**Diacylglycerol kinase iota (Dgki) in Rattus norvegicus**

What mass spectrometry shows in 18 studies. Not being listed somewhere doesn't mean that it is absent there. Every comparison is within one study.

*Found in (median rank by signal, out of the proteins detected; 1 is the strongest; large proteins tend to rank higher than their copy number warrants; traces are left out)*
• frontal cortex — no. 1500 of 5800 (2 studies, 500 to 2400)
• hippocampus — no. 2000 of 6400 (4 studies, 1700 to 2200)
• medial prefrontal cortex — no. 1700 of 4500 (1 study)
• lateral septum — no. 2000 of 3800 (1 study)
• medial amygdala — no. 2300 of 4500 (1 study)
• brain — no. 2200 of 3300 (3 studies, 970 to 3000)
• spinal cord — no. 2900 of 5500 (2 studies, 2400 to 3500)
• cortical neurons — no. 2800 of 4700 (1 study)
• cerebral cortex — no. 2700 of 3900 (1 study)
• cerebellum molecular layer — no. 3300 of 5100 (1 study)
• INS-1E cells — no. 7000 of 10000 (1 study)